Title: Periplasmic dipeptide transport protein (dppA-IV) in Pseudomonas putida

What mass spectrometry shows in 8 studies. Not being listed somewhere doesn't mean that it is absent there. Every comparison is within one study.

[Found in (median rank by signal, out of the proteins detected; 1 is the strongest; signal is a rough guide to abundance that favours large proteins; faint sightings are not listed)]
cultured cells  no. 680 of 2100 (8 studies, middle half 630 to 780)

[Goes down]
engineered Pseudomonas putida KT2440 strain grown in M9 minimal medium | p-coumarate added to D-alanine and L-malate vs D-alanine and L-malate alone | 1.5x (n=3)
Pseudomonas putida KT2440 cells | 50 uM PQQ vs DMSO, start-phase culture | 2.1x (n=4)